Rattus norvegicus Unc5b, Netrin receptor UNC5B

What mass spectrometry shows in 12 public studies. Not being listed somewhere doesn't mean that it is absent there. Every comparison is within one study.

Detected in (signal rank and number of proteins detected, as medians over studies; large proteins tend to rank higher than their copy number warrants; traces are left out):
* cardiac fibroblasts [no. 660 of 2800 (1 study)]
* cardiomyocytes [no. 2200 of 4200 (2 studies, 1200 to 3100)]
* cultured neuronal cells [no. 3300 of 6300 (1 study)]
* atrial cardiomyocytes [no. 2800 of 4400 (1 study)]
* bone marrow mesenchymal stromal cells [no. 3900 of 7300 (1 study)]
* spinal cord [no. 3600 of 5700 (2 studies, 2800 to 4400)]
* frontal cortex [no. 4200 of 6700 (1 study)]
* primitive heart tube [no. 4900 of 7100 (1 study)]

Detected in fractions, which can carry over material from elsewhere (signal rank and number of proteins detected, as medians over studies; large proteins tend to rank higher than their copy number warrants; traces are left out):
* L6 myoblasts, membranes [no. 1200 of 6200 (1 study)]

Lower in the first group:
* bile acid diet (1% w/w, 10 days) vs control diet [colonic epithelial cells isolated from male Wistar Munich rats]: 1.4x (n=5)
* 1 day of differentiation vs undifferentiated myoblasts [membrane-enriched fraction of rat L6 myoblast cell line differentiated into myotubes]: 2x (n=3)
* 3 days of differentiation vs undifferentiated myoblasts [membrane-enriched fraction of rat L6 myoblast cell line differentiated into myotubes]: 1.8x (n=3)
* 7-day myotubes vs undifferentiated myoblasts [membrane-enriched fraction of rat L6 myoblast cell line differentiated into myotubes]: 1.9x (n=3)
* 3D spheroid culture vs 2D monolayer culture [primary cells from DMBA-induced mammary tumours of female Wistar rats, expanded in culture]: quantified only in 2D monolayer (n=5)

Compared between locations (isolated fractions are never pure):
* cardiac fibroblasts vs cardiomyocytes [Rattus norvegicus]: 2.7x higher (n=3)